# SGO1, Shugoshin 1 in Homo sapiens [Q5FBB7]

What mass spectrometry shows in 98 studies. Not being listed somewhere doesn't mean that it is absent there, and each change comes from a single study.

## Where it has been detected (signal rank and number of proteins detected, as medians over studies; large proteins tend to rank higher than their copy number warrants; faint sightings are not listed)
• H460 cells [rank 2800 of 6500 (1 study)]
• K562 cells [rank 3000 of 6900 (7 studies, 900 to 4800)]
• MOLM-13 cells [rank 2400 of 3800 (1 study)]
• NALM-6 cells [rank 3500 of 8100 (1 study)]
• T-ALL cells [rank 3600 of 7500 (1 study)]
• HAP1 cells [rank 4000 of 9000 (2 studies, 2500 to 5500)]
• RC-K8 cells [rank 3900 of 7800 (1 study)]
• HEK293T cells [rank 4100 of 7800 (4 studies, 2600 to 5300)]
• NCI-H660 cells [rank 4700 of 9500 (1 study)]
• induced pluripotent stem cells [rank 4800 of 9600 (3 studies, 4500 to 5000)]
• Huh7 cells (Homo sapiens with Severe acute respiratory syndrome coronavirus 2) [rank 4300 of 7600 (1 study)]
• Jurkat cells [rank 4400 of 7700 (1 study)]
• OCI-Ly1 cells [rank 4400 of 7900 (1 study)]
• embryoid bodies [rank 4900 of 9500 (1 study)]
• CD4+ T cells [rank 4400 of 7700 (1 study)]
• JJN-3 cells [rank 4800 of 8400 (1 study)]
• Flp-In T-REx 293 cells [rank 4800 of 8300 (1 study)]
• D283 Med cells [rank 5200 of 9600 (1 study)]
• KBM-7 cells [rank 4600 of 7500 (1 study)]
• HEK293 Flp-In cells [rank 4900 of 8400 (1 study)]
• MM.1S cells [rank 5200 of 8300 (1 study)]
• MCF-7 cells [rank 5200 of 8300 (2 studies, 4300 to 6200)]
• Huh7 cells [rank 5400 of 8700 (4 studies, 4400 to 6900)]
• PANC-1 cells [rank 5100 of 7800 (1 study)]
• 293T cells (Homo sapiens with Severe acute respiratory syndrome coronavirus 2) [rank 5100 of 7600 (1 study)]
• HEK293 cells [rank 5200 of 7700 (3 studies, 4400 to 5400)]
• 293T cells [rank 5100 of 7600 (1 study)]
• A549 cells (Homo sapiens with Influenza A virus) [rank 5500 of 8600 (1 study)]
• BT-20 cells [rank 5500 of 8100 (1 study)]
• embryonic stem cells [rank 5700 of 8400 (2 studies, 4800 to 6500)]
• LNCaP cells [rank 5900 of 8800 (1 study)]
• HT-1080 cells [rank 5900 of 8900 (1 study)]
• NCI-H929 cells [rank 5900 of 8500 (1 study)]
• SH-SY5Y cells [rank 6200 of 9400 (1 study)]
• SNU-C5 cells (Homo sapiens with Escherichia coli) [rank 6100 of 9100 (1 study)]
• PC-3 cells [rank 6200 of 9000 (1 study)]
• 1321N1 cells [rank 7200 of 11000 (1 study)]
• HCT116 cells [rank 7500 of 11000 (1 study)]
• iPSC-derived cardiomyocytes [rank 7600 of 11000 (1 study)]

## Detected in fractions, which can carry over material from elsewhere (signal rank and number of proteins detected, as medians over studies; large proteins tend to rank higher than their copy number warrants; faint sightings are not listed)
• Huh7 cells, nucleus [rank 1200 of 4200 (1 study)]

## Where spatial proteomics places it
• nucleus [NCI-H1975 cells, NCI-H2009 cells]

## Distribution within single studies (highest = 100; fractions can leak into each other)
• haematopoietic and lymphoid cancer cell lines 100, endometrium cancer cell lines 91, stomach cancer cell lines 83, breast cancer cell lines 76, down to pleura cancer cell lines 24
• HCC1599 cells 100, HCC1937 cells 95, BT-549 cells 82, MDA-MB-231 cells 76, down to HCC2157 cells 44
• fractions of neural stem cells: nucleus 100, cytosol 28, whole 27

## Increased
• gemcitabine (20 nM, 24 h) vs untreated [human A375 melanoma cells]: 2.4-fold (n=3)
• riboflavin-deficient vs 1 µM riboflavin medium, 96 h [human A375 melanoma cells]: 1.5-fold (n=5)
• covalent PIN1 inhibitor CL41 vs DMSO [cultured human cells]: 1.4-fold (n=2)
• polychromatophilic stage vs late basophilic stage [FACS-sorted erythroid cells from in vitro differentiation of human CD34+ hematopoietic stem and progenitor cells]: 1.7-fold (n=4)
• MLN4924 (2 µM, 24 h) vs DMSO [human HEK293T cells]: 1.9-fold (n=3)
• chronic heat stress 39 °C for 1 day vs 37 °C, wild type [human HEK293T cells]: 2.2-fold (n=3)
• chronic heat stress 39 °C for 1 day vs 37 °C, Hsp90α knockout [human HEK293T cells]: 2.2-fold (n=3)
• chronic heat stress 39 °C for 4 days vs 37 °C, Hsp90α knockout [human HEK293T cells]: 1.8-fold (n=3)
• chronic heat stress 39 °C for 1 day vs 37 °C, Hsp90β knockout [human HEK293T cells]: 1.6-fold (n=3)
• chronic heat stress 39 °C for 4 days vs 37 °C, Hsp90β knockout [human HEK293T cells]: 1.7-fold (n=3)
• DMAC1 knockout vs wild type [human HEK293T cells]: 1.6-fold (n=3)
• NDUFA8 knockout vs wild type [human HEK293T cells]: 1.6-fold (n=3)
• NDUFB10 knockout vs wild type [human HEK293T cells]: 1.6-fold (n=3)
• MG132 vs DMSO in complete medium [human HEK293T cells]: 2-fold (n=4)
• MLN4924 vs DMSO in complete medium [human HEK293T cells]: 2-fold (n=4)
• MG132 vs DMSO in cysteine-free medium [human HEK293T cells]: 2.1-fold (n=4)
• MLN4924 vs DMSO in cysteine-free medium [human HEK293T cells]: 2-fold (n=4)
• narciclasine (24 h) vs DMSO [human HMC3 microglial cells]: 2.1-fold (n=3)
• Torin2 (24 h) vs DMSO [human HMC3 microglial cells]: 2.1-fold (n=3)
• iPSC 201B7 vs parental dermal fibroblasts [human induced pluripotent stem cells 201B7 vs human dermal fibroblasts HDF1388 in culture]: quantified only in iPSC (n=3)
• squamous cell carcinoma vs adenocarcinoma [early-stage non-small cell lung cancer tumours]: 1.4-fold (n=32)
• large cell carcinoma vs adenocarcinoma [early-stage non-small cell lung cancer tumours]: 1.9-fold (n=22)
• large cell neuroendocrine carcinoma vs adenocarcinoma [early-stage non-small cell lung cancer tumours]: 3.1-fold (n=10)
• 25% cell-free amniotic fluid vs none, both with TGFb [human LX2 hepatic stellate cells]: 2-fold (n=3)
• long-term estrogen-deprived (LTED) cells in their own estrogen-free medium vs parental cells in normal medium [human MCF7 breast cancer cells]: 2.1-fold (n=3)
• tamoxifen-resistant (TAMR) cells with 4-hydroxytamoxifen vs parental cells in normal medium [human MCF7 breast cancer cells]: 1.7-fold (n=3)
• talazoparib (50 nM, 48 h) vs DMSO [human MEL202 uveal melanoma cells with SF3B1 R625G mutation]: 2.5-fold (n=3)
• wheldone (1 µM, 24 h) vs DMSO [human OV231 ovarian cancer cells]: 1.5-fold (n=3)
• 500 nM brequinar (24 h) vs DMSO [human PaTu-8902 pancreatic cancer cells]: 1.6-fold (n=3)
• 5 uM brequinar (24 h) vs DMSO [human PaTu-8902 pancreatic cancer cells]: 1.6-fold (n=3)
• 500 nM brequinar (7 days) vs DMSO [human PaTu-8902 pancreatic cancer cells]: 1.7-fold (n=3)
• 5 uM brequinar (7 days) vs DMSO [human PaTu-8902 pancreatic cancer cells]: 1.6-fold (n=3)
• DON vs untreated [human U1 promonocytic cells latently infected with HIV-1]: 1.5-fold (n=3)
• DON plus prostratin vs untreated [human U1 promonocytic cells latently infected with HIV-1]: 1.8-fold (n=3)
• temozolomide for 3 days vs untreated [human U251 glioblastoma cells under continuous temozolomide treatment]: 2.3-fold (n=5)
• temozolomide for 6 days vs untreated [human U251 glioblastoma cells under continuous temozolomide treatment]: 2.5-fold (n=5)
• prostratin vs untreated [human U937 promonocytic cells]: 1.5-fold (n=3)
• DON vs untreated [human U937 promonocytic cells]: 2.3-fold (n=3)
• DON plus prostratin vs untreated [human U937 promonocytic cells]: 2.5-fold (n=3)

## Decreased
• gemcitabine plus JNK-IN-8 vs gemcitabine alone [human A375 melanoma cells]: 2.4-fold (n=3)
• vemurafenib (24 h) vs untreated [human A375 melanoma cells]: quantified only in untreated (n=3)
• FBL knockdown vs scrambled control, 96 h [cultured human cells]: 1.4-fold (n=3)
• orthochromatic stage vs polychromatophilic stage [FACS-sorted erythroid cells from in vitro differentiation of human CD34+ hematopoietic stem and progenitor cells]: 5.1-fold (n=4)
• auxin-induced UPF1 depletion (18 h) vs DMSO [human HCT116 cells with auxin-inducible degron-tagged UPF1]: 1.9-fold (n=5)
• auxin-induced UPF1 depletion (24 h) vs DMSO [human HCT116 cells with auxin-inducible degron-tagged UPF1]: 5.6-fold (n=4)
• replicative senescence vs proliferative [human IMR90 lung fibroblasts]: 2-fold (n=4)
• replicative senescence vs proliferative, both treated with 8 uM Bortezomib for 4 h [human IMR90 lung fibroblasts]: 1.6-fold (n=4)
• day 4 vs day 0 of neuronal differentiation [H9 human embryonic stem cells differentiating into induced neurons by NGN2 induction]: 1.8-fold (n=2)
• day 6 vs day 0 of neuronal differentiation [H9 human embryonic stem cells differentiating into induced neurons by NGN2 induction]: 1.5-fold (n=2)
• day 8 vs day 0 of neuronal differentiation [H9 human embryonic stem cells differentiating into induced neurons by NGN2 induction]: 1.8-fold (n=2)
• day 10 vs day 0 of neuronal differentiation [H9 human embryonic stem cells differentiating into induced neurons by NGN2 induction]: 1.8-fold (n=2)
• day 12 vs day 0 of neuronal differentiation [H9 human embryonic stem cells differentiating into induced neurons by NGN2 induction]: 1.9-fold (n=2)
• day 7 of neuronal induction vs undifferentiated iPSCs [human iPSC-derived cells carrying doxycycline-inducible NGN2, cultured feeder-free]: quantified only in iPSC (n=3)
• day 14 of neuronal induction vs undifferentiated iPSCs [human iPSC-derived cells carrying doxycycline-inducible NGN2, cultured feeder-free]: quantified only in iPSC (n=3)
• day 17 of differentiation vs day 0 [human induced pluripotent stem cells differentiated into keratinocytes in culture]: quantified only in Day 0 (n=5)
• day 7 of neuronal differentiation vs undifferentiated iPSCs [human KOLF2.1J iPSCs differentiated into neurons in culture]: quantified only in day 0 (n=5)
• day 14 of neuronal differentiation vs undifferentiated iPSCs [human KOLF2.1J iPSCs differentiated into neurons in culture]: 3.9-fold (n=5)
• day 21 of neuronal differentiation vs undifferentiated iPSCs [human KOLF2.1J iPSCs differentiated into neurons in culture]: 6.8-fold (n=5)
• day 5 vs day 0 of doxycycline-induced NGN3 differentiation [human NGN3-inducible iPSC-derived neurons (NGN3m line) differentiated in culture]: quantified only in Day 0 (n=3)
• compound T (48 h) vs DMSO [human LNCaP cells]: 6-fold (n=3)
• palbociclib (7 days) vs DMSO, in serum-containing medium [human MDA-MB-231 breast cancer cells]: 2.2-fold (n=2)
• palbociclib (7 days) vs DMSO, serum-free medium for the last 24 h [human MDA-MB-231 breast cancer cells]: 1.9-fold (n=3)
• palbociclib (24 h) vs DMSO [human MM.1S multiple myeloma cells]: 1.9-fold (n=2)
• YKL-06-102 (24 h) vs DMSO [human MM.1S multiple myeloma cells]: 1.7-fold (n=2)
• IFN-γ (24 h) vs no IFN-γ, both with PTP4A1 siRNA [human NCI-H1944 lung adenocarcinoma cells]: 1.5-fold (n=3)
• IFN-γ (48 h) vs no IFN-γ, both with PTP4A1 siRNA [human NCI-H1944 lung adenocarcinoma cells]: 1.9-fold (n=3)
• RMC-7977 (24 h) vs DMSO [human PANC-1 pancreatic cancer cells]: 2.5-fold (n=3)
• differentiation for 10 days vs undifferentiated, wild type [human SH-SY5Y neuroblastoma cells]: quantified only in WT undifferentiated (n=3)
• 8 days vs 0 min of differentiation [human pluripotent stem cells differentiating into cerebral organoids]: 1.5-fold (n=4)
• hypoxia vs normoxia, both at pH 6.4 [human SW1222 colorectal cancer cells]: 3.1-fold (n=3)
• acidic pH 6.4 vs pH 7.4, both in hypoxia [human SW1222 colorectal cancer cells]: 2.7-fold (n=3)

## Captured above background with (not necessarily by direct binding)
• mutant GFP-ELOF1 pull-down vs GFP alone, after UV [GFP pull-downs from chromatin-enriched fractions of human cells]: 2.9-fold (n=4)
• BirA*-ARGLU1 pull-down vs BirA* alone, both vehicle-treated [BioID streptavidin pull-downs of BirA*-ARGLU1 from human Flp-In T-REx 293 cells vs streptavidin pull-downs of BirA* control from human Flp-In T-REx 293 cells]: quantified only in ARGLU1 vehicle (n=2)
• UXT BioID vs EGFP BioID, starvation [streptavidin pull-downs of BioID-labelled proteins from human Flp-In T-REx 293 cells]: 4.1-fold (n=3)
• MAFG miniTurbo pull-down (DMSO) vs NLS-miniTurbo control [streptavidin pull-downs of biotinylated proteins from human HEK293T cells expressing miniTurbo fusions]: quantified only in MAFG DMSO (n=2)
• FLAG-GFP PPP2R1A pull-down vs FLAG-GFP alone [FLAG-GFP tandem affinity purifications from human MCF10A cells]: quantified only in MCF10A PPP2R1A (n=3)
• FLAG-GFP PPP2R1A pull-down vs FLAG-GFP alone [FLAG-GFP tandem affinity purifications from human MDA-MB-231 cells]: quantified only in MDA PPP2R1A (n=3)

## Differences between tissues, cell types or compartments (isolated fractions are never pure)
• nucleus vs whole cell input [human neural stem cells]: 3.2-fold higher (n=4)
• nucleus vs cytosol [human neural stem cells]: 3.1-fold higher (n=4)

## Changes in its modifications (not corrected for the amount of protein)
• S256 phosphorylation (Q5FBB7): orthochromatic stage vs polychromatophilic stage [FACS-sorted erythroid cells from in vitro differentiation of human CD34+ hematopoietic stem and progenitor cells]: 6.1-fold lower (n=4)
• S256 phosphorylation (Q5FBB7): MRTX1257 (24 h) vs DMSO [human NCI-H358 lung cancer cells]: 1.7-fold lower (n=4)
• S256 phosphorylation (Q5FBB7): MRTX1257 (24 h) vs DMSO [human MIA PaCa-2 pancreatic cancer cells]: 1.7-fold lower (n=4)
• S256 phosphorylation (Q5FBB7): cisplatin for 24 h vs untreated, V5 control cells [human OVCAR5 ovarian cancer cells]: 1.6-fold lower (n=4)
• S256 phosphorylation (Q5FBB7): vvDD-IL2 vaccinia virus infection vs mock [human PANC-1 pancreatic carcinoma cells]: 1.4-fold lower (n=4)
• S256 phosphorylation (Q5FBB7): USP7 inhibitor (2 h) vs untreated [human retinal pigment epithelial cells]: 1.4-fold lower (n=3)
• S256 phosphorylation (Q5FBB7): USP7 inhibitor (4 h) vs untreated [human retinal pigment epithelial cells]: 1.4-fold lower (n=2)
• S256 phosphorylation (Q5FBB7): DYRK1B-SFB overexpression (doxycycline, 36 h) vs DYRK1B control line [human RPE1 epithelial cells]: 6-fold lower (n=2)
• S256 phosphorylation (Q5FBB7): DYRK1A(WT)-SFB overexpression vs parental [human RPE-1 retinal pigment epithelial cells]: 3.7-fold lower (n=4)
• S256 phosphorylation (Q5FBB7): kinase-dead DYRK1A(K188R)-SFB vs wild-type DYRK1A-SFB overexpression [human RPE-1 retinal pigment epithelial cells]: 3-fold higher (n=4)
• S256 phosphorylation (Q5FBB7): 4 days vs 0 min of differentiation [human pluripotent stem cells differentiating into cerebral organoids]: 1.4-fold lower (n=4)
• S256 phosphorylation (Q5FBB7): 8 days vs 0 min of differentiation [human pluripotent stem cells differentiating into cerebral organoids]: 2-fold lower (n=4)
• S256 phosphorylation (Q5FBB7): 10 µM ALGERNON (72 h) vs untreated [human U251 glioblastoma cells]: 2.1-fold higher (n=4)
• S256 phosphorylation (Q5FBB7): DYRK1A knockdown (doxycycline 72 h) vs same cells without doxycycline [human U251 glioblastoma cells carrying doxycycline-inducible shRNA]: 1.9-fold higher (n=4)
• S436 phosphorylation (Q5FBB7): orthochromatic stage vs polychromatophilic stage [FACS-sorted erythroid cells from in vitro differentiation of human CD34+ hematopoietic stem and progenitor cells]: 5.7-fold lower (n=4)
• S436 phosphorylation (Q5FBB7): LB-100 (4 µM, 12 h) vs untreated [human SW-480 colorectal adenocarcinoma cells]: 1.5-fold lower (n=4)
• S459 and/or S461 phosphorylation (Q5FBB7): CT45 siRNA vs control siRNA, untreated [human 59M ovarian cancer cells]: 1.9-fold higher (n=4)
• S461 phosphorylation (Q5FBB7): activation for 6 h vs unstimulated [human Jurkat T cells]: 2.1-fold higher (n=3)
• S468 phosphorylation (Q5FBB7): HBSS starvation (1 h) vs fed DMEM [human A549 cells]: 2.4-fold lower (n=6)
• S468 phosphorylation (Q5FBB7): 30 min anti-IgM stimulation vs unstimulated, both with DMSO solvent [human BL-2 Burkitt lymphoma cells]: 3.1-fold lower (n=2)
• S468 phosphorylation (Q5FBB7): 4 days vs 0 min of differentiation [human pluripotent stem cells differentiating into cerebral organoids]: 1.3-fold lower (n=4)
• S468 phosphorylation (Q5FBB7): 8 days vs 0 min of differentiation [human pluripotent stem cells differentiating into cerebral organoids]: 1.5-fold lower (n=4)
• S507 phosphorylation (Q5FBB7): 10% serum (10 min) vs untreated [human DLD-1 cells]: 1.9-fold lower (n=4)
• S507 phosphorylation (Q5FBB7): 10% serum (10 min) vs untreated [human HaCaT cells]: 4.6-fold lower (n=4)
• S507 phosphorylation (Q5FBB7): 10% serum (10 min) vs untreated [human MIA PaCa-2 cells]: 3.6-fold lower (n=4)
• S507 phosphorylation (Q5FBB7): 10% serum (10 min) vs untreated [human ML-1 cells]: 2.5-fold lower (n=4)
• S507 phosphorylation (Q5FBB7): vvDD-IL2 vaccinia virus infection vs mock [human PANC-1 pancreatic carcinoma cells]: 1.6-fold lower (n=4)
• T425 phosphorylation (Q5FBB7): cisplatin for 24 h vs untreated, V5-CT45 cells [human OVCAR5 ovarian cancer cells]: 2.8-fold higher (n=4)